## PE O-18:1_24:5

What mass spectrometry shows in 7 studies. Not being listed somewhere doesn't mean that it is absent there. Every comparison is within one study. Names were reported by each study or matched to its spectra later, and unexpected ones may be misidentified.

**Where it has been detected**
• PANC-1 cells (Homo sapiens): 2 studies
• tongue (Homo sapiens): 1 study
• A549 cells (Homo sapiens): 1 study
• A549 cells (Homo sapiens with Rickettsia parkeri): 1 study
• MIA PaCa-2 cells (Homo sapiens): 1 study
• testis (Mus musculus): 1 study
• liver (Mus musculus): 1 study
• hippocampus (Rattus norvegicus): 1 study
• heart (Rattus norvegicus): 1 study
• lung (Rattus norvegicus): 1 study

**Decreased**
• human Panc1 pancreatic ductal adenocarcinoma cells | gemcitabine-resistant vs control | 3.2× (n=3)